Zea mays B7ZZ42, Heat shock 70 kDa protein 3

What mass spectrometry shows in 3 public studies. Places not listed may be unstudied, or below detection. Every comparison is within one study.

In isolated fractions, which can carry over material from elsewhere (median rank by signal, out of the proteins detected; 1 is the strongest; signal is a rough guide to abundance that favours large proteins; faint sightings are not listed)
  root apoplast, apoplastic fluid: #35 of 1200 (1 study)
  root, soluble fraction: #71 of 1100 (1 study)
  leaf, depleted of abundant proteins: #380 of 2100 (1 study)

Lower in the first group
  drought (10 days) vs well-watered, in inbred B73 — RuBisCO-depleted leaf extracts of maize inbred B73 — 1.8-fold (n=3)